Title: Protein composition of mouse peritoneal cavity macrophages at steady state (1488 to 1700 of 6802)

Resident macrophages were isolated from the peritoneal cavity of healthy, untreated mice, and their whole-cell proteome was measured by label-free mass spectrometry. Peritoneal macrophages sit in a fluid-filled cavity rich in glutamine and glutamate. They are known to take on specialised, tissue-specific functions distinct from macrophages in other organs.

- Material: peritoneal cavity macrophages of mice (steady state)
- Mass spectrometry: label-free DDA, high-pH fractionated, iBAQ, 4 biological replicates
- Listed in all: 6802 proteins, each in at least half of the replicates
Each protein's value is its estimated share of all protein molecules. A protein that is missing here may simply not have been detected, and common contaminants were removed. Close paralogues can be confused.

- Nmt1 [O70310]; 65 ppm
- Cpsf6 [Q6NVF9]; 65 ppm
- Hnrnpdl [Q9Z130]; 65 ppm
- Plod3 [Q9R0E1]; 64 ppm
- Retnla [Q9EP95]; 64 ppm
- Gpsm3 [Q3U1Z5]; 64 ppm
- Nop10 [Q9CQS2]; 64 ppm
- Bak1 [O08734]; 64 ppm
- Acy1 [Q99JW2]; 64 ppm
- Smc1a [Q9CU62]; 64 ppm
- Vps26c [O35075]; 64 ppm
- Nherf2 [Q9JHL1]; 64 ppm
- Uncharacterized protein C11orf98 homolog (Q9D937); 64 ppm
- Stxbp3 [Q60770]; 63 ppm
- Trex1 [Q91XB0]; 63 ppm
- Mdp1 [Q9D967]; 63 ppm
- Thumpd1 [Q99J36]; 63 ppm
- Gspt1 [Q8R050]; 63 ppm
- Atl3 [Q91YH5]; 63 ppm
- FAM120A [Q6A0A9]; 63 ppm
- Pstpip2 [Q99M15]; 63 ppm
- Hvcn1 [Q3U2S8]; 63 ppm
- Tfg [Q9Z1A1]; 63 ppm
- Actl6a [Q9Z2N8]; 63 ppm
- Irgm1 [Q60766]; 63 ppm
- Mthfd1l [Q3V3R1]; 63 ppm
- Smc3 [Q9CW03]; 63 ppm
- Elmo2 [Q8BHL5]; 63 ppm
- Cops8 [Q8VBV7]; 63 ppm
- Aph1a [Q8BVF7]; 63 ppm
- Ubqln1 [Q8R317]; 63 ppm
- Itm2b [O89051]; 63 ppm
- Uap1 [Q91YN5]; 63 ppm
- Iah1 [Q9DB29]; 62 ppm
- Ankrd44 [B2RXR6]; 62 ppm
- Lnpep [Q8C129]; 62 ppm
- Prkacb [P68181]; 62 ppm
- Cfh [P06909]; 62 ppm
- Vamp7 [P70280]; 62 ppm
- Chmp3 [Q9CQ10]; 62 ppm
- Ndufb8 [Q9D6J5]; 62 ppm
- Atg7 [Q9D906]; 62 ppm
- Coro1a [O89053]; 62 ppm
- Atp2b1 [G5E829]; 62 ppm
- Srrt [Q99MR6]; 62 ppm
- Mndal [D0QMC3]; 62 ppm
- Smpdl3a [P70158]; 62 ppm
- Map4 [P27546]; 62 ppm
- Armc10 [Q9D0L7]; 62 ppm
- Eif4ebp2 [P70445]; 62 ppm
- Mthfd1 [Q922D8]; 62 ppm
- Eftud2 [O08810]; 61 ppm
- Dnaja2 [Q9QYJ0]; 61 ppm
- Ppm1a [P49443]; 61 ppm
- Arpp19 [P56212]; 61 ppm
- Hnrnpr [Q8VHM5]; 61 ppm
- Stt3b [Q3TDQ1]; 61 ppm
- Czib [Q8BHG2]; 61 ppm
- Acad8 [Q9D7B6]; 61 ppm
- Rraga/Rragb [Q80X95]; 61 ppm
- Gna13 [P27601]; 61 ppm
- Ap2a1 [P17426]; 61 ppm
- Cryz [P47199]; 61 ppm
- Cuta [Q9CQ89]; 61 ppm
- Shtn1 [Q8K2Q9]; 61 ppm
- Serpina1d [Q00897]; 61 ppm
- Snrnp200 [Q6P4T2]; 61 ppm
- Psmd7 [P26516]; 60 ppm
- Por [P37040]; 60 ppm
- Selenoh [Q3UQA7]; 60 ppm
- Lzic [Q8K3C3]; 60 ppm
- Phpt1 [Q9DAK9]; 60 ppm
- Sae1 [Q9R1T2]; 60 ppm
- Hk3 [Q3TRM8]; 60 ppm
- Lcp2 [Q60787]; 60 ppm
- Pkn1 [P70268]; 60 ppm
- Card9 [A2AIV8]; 60 ppm
- Sec24c [G3X972]; 60 ppm
- Rsl1d1 [Q8BVY0]; 60 ppm
- Dnajc10 [Q9DC23]; 60 ppm
- Stx4 [P70452]; 60 ppm
- Mavs [Q8VCF0]; 60 ppm
- Vps25 [Q9CQ80]; 60 ppm
- Mindy1 [Q76LS9]; 60 ppm
- Cpt2 [P52825]; 60 ppm
- Sf3b2 [Q3UJB0]; 59 ppm
- Herc4 [Q6PAV2]; 59 ppm
- Asl [Q91YI0]; 59 ppm
- Smap [Q9R0P4]; 59 ppm
- Mtnd1 [P03888]; 59 ppm
- Fech [P22315]; 59 ppm
- Ccdc22 [Q9JIG7]; 59 ppm
- Dctn1 [O08788]; 59 ppm
- Snrpb2 [Q9CQI7]; 59 ppm
- Rela [Q04207]; 59 ppm
- Lancl1 [O89112]; 59 ppm
- Surf4 [Q64310]; 59 ppm
- Ppm1g [Q61074]; 59 ppm
- Unc93b1 [Q8VCW4]; 59 ppm
- Yif1b [Q9CX30]; 59 ppm
- Rufy1 [Q8BIJ7]; 59 ppm
- Qars1 [Q8BML9]; 58 ppm
- Ube2g2 [P60605]; 58 ppm
- Eif5 [P59325]; 58 ppm
- Dynlt1 [P51807]; 58 ppm
- Pdhx [Q8BKZ9]; 58 ppm
- Sgpp1 [Q9JI99]; 58 ppm
- Timm50 [Q9D880]; 58 ppm
- Epn1 [Q80VP1]; 58 ppm
- Polr2l [P62876]; 58 ppm
- Glg1 [Q61543]; 58 ppm
- Parp1 [P11103]; 58 ppm
- Ppp6c [Q9CQR6]; 57 ppm
- Rfk [Q8CFV9]; 57 ppm
- Bloc1s2 [Q9CWG9]; 57 ppm
- Smarca5 [Q91ZW3]; 57 ppm
- Ddx21 [Q9JIK5]; 57 ppm
- Cops5 [O35864]; 57 ppm
- Ptgr1 [Q91YR9]; 57 ppm
- Plin3 [Q9DBG5]; 57 ppm
- Gar1 [Q9CY66]; 57 ppm
- Tars1 [Q9D0R2]; 57 ppm
- Ranbp3 [Q9CT10]; 57 ppm
- Ctbp2 [Q91YZ2]; 57 ppm
- Pitpnc1 [Q8K4R4]; 57 ppm
- Srp54 [P14576]; 57 ppm
- Arln [Q99M08]; 56 ppm
- Ttc39b [Q8BYY4]; 56 ppm
- Prorsd1 [Q9D820]; 56 ppm
- Vps26b [Q8C0E2]; 56 ppm
- Serpina3k [P07759]; 56 ppm
- Mix23 [Q8R3Q6]; 56 ppm
- Srp68 [Q8BMA6]; 56 ppm
- Eea1 [Q8BL66]; 56 ppm
- Igsf6 [P0C6B7]; 56 ppm
- Ncln [Q8VCM8]; 56 ppm
- Smap1 [Q91VZ6]; 56 ppm
- Gng10 [Q9CXP8]; 56 ppm
- Degs1 [O09005]; 56 ppm
- Iars1 [Q8BU30]; 56 ppm
- Naxe [Q8K4Z3]; 56 ppm
- Sec11c [Q9D8V7]; 56 ppm
- Prxl2b [Q9DB60]; 56 ppm
- Ccl9 [P51670]; 56 ppm
- Renbp [P82343]; 55 ppm
- Gps1 [Q99LD4]; 55 ppm
- Inpp5b [Q8K337]; 55 ppm
- Bzw1 [Q9CQC6]; 55 ppm
- Commd2 [Q8BXC6]; 55 ppm
- Prcp [Q7TMR0]; 55 ppm
- Opa1 [P58281]; 55 ppm
- Vps52 [Q8C754]; 55 ppm
- Lonp1 [Q8CGK3]; 55 ppm
- Ptrh2 [Q8R2Y8]; 55 ppm
- Plbd2 [Q3TCN2]; 55 ppm
- Ccl24 [Q9JKC0]; 55 ppm
- Rps15 [P62843]; 55 ppm
- Mecr [Q9DCS3]; 55 ppm
- Gtpbp3 [Q923K4]; 55 ppm
- Hsdl1 [Q8BTX9]; 55 ppm
- Ttc38 [A3KMP2]; 55 ppm
- Mrpl20 [Q9CQL4]; 55 ppm
- Gbp9 [Q8BTS3]; 55 ppm
- Trim25 [Q61510]; 54 ppm
- Cbx1 [P83917]; 54 ppm
- Mybbp1a [Q7TPV4]; 54 ppm
- Ppa2 [Q91VM9]; 54 ppm
- Ilf3 [Q9Z1X4]; 54 ppm
- Micu2 [Q8CD10]; 54 ppm
- Pym1 [Q8CHP5]; 54 ppm
- Cnpy4 [Q8BQ47]; 54 ppm
- Nudt5 [Q9JKX6]; 54 ppm
- Tmed4 [Q8R1V4]; 54 ppm
- Sec62 [Q8BU14]; 54 ppm
- Exosc4 [Q921I9]; 54 ppm
- Ccdc47 [Q9D024]; 54 ppm
- Yars1 [Q91WQ3]; 54 ppm
- Adap1 [E9PY16]; 54 ppm
- Gns [Q8BFR4]; 54 ppm
- Srsf11 [Q3UIX4]; 54 ppm
- Gid8 [Q9D7M1]; 53 ppm
- QNG1 [G3X8U3]; 53 ppm
- Pnkp [Q9JLV6]; 53 ppm
- Prps2 [Q9CS42]; 53 ppm
- Pfdn5 [Q9WU28]; 53 ppm
- Pid1 [Q3UBG2]; 53 ppm
- Hnrnph2 [P70333]; 53 ppm
- Kank2 [Q8BX02]; 53 ppm
- Pgm1 [Q9D0F9]; 53 ppm
- Slk [O54988]; 53 ppm
- Chp1 [P61022]; 53 ppm
- Psmd8 [Q9CX56]; 53 ppm
- Mien1 [Q9CQ86]; 53 ppm
- Plxnb2 [B2RXS4]; 53 ppm
- Tbc1d9b [Q5SVR0]; 53 ppm
- Mff [Q6PCP5]; 52 ppm
- Vbp1 [P61759]; 52 ppm
- Cdipt [Q8VDP6]; 52 ppm
- Gstk1 [Q9DCM2]; 52 ppm
- Steap3 [Q8CI59]; 52 ppm
- Scarb2 [O35114]; 52 ppm
- Arfip1 [G5E8V9]; 52 ppm
- Aip [O08915]; 52 ppm
- Npepps [Q11011]; 52 ppm
- Mogs [Q80UM7]; 52 ppm
- Spg21 [Q9CQC8]; 52 ppm
- Crlf3 [Q9Z2L7]; 52 ppm
- Upf1 [Q9EPU0]; 52 ppm
- Atp8a1 [P70704]; 52 ppm
- Tcn2 [O88968]; 51 ppm
- Gart [Q64737]; 51 ppm
- Tnfaip8l2 [Q9D8Y7]; 51 ppm
- Uqcrq [Q9CQ69]; 51 ppm